LOC443618 (Mediator of RNA polymerase II transcription subunit 1), Xenopus laevis

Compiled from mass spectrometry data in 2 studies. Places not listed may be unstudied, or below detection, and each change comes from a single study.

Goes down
- Polk depletion vs mock depletion, on UV-C treated sperm chromatin — chromatin-bound proteins from sperm chromatin incubated in Xenopus laevis egg extract — 3.9-fold (n=4)

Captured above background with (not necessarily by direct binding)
- SCAI-N antibody pull-down vs control IgG — antibody pull-downs from Xenopus laevis egg extract — 3.4-fold (n=4)
- SCAI-C antibody pull-down vs control IgG — antibody pull-downs from Xenopus laevis egg extract — 49-fold (n=4)